**Fatty acids and other anionic metabolites in saliva of children seen in a pediatric emergency department (reversed-phase, negative mode)**

Children aged 0 to 17 attending a pediatric emergency department gave saliva by oral swab at baseline and six weeks later, as part of a randomized trial aimed at reducing secondhand tobacco smoke exposure. Salivary cotinine, a nicotine metabolite, served as the exposure measure. This list pools all samples to show the most prominent molecules detected with reversed-phase chromatography in negative ion mode.

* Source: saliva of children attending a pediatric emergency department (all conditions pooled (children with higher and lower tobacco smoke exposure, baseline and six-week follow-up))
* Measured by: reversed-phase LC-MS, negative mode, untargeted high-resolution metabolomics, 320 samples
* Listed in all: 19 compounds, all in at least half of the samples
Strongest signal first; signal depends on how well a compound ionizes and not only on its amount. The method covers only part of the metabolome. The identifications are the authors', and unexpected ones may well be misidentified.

| Rank | Molecule |
| --- | --- |
| 1 | Palmitic acid |
| 2 | Stearic acid |
| 3 | Linoleic acid |
| 4 | Myristic acid |
| 5 | Palmitoleic acid |
| 6 | Glucose 6-phosphate |
| 7 | Phosphoethanolamine |
| 8 | Heptadecanoic acid |
| 9 | Lysine |
| 10 | gamma-Linolenic acid |
| 11 | Oxalic acid |
| 12 | Caffeic acid |
| 13 | 2-Aminoisobutyric acid |
| 14 | N-Acetylasparagine |
| 15 | Indoleacetaldehyde |
| 16 | Acetylglycine |
| 17 | 12-Hydroxydodecanoic acid |
| 18 | Pyrrole-2-carboxylic acid |
| 19 | Pyridoxal |

Common saturated and unsaturated long-chain fatty acids, led by palmitic and stearic acid, dominate, as expected for a method that favours hydrophobic anions. Glucose 6-phosphate and phosphoethanolamine likely reflect shed oral cells and microbes, while caffeic acid is a dietary plant phenolic.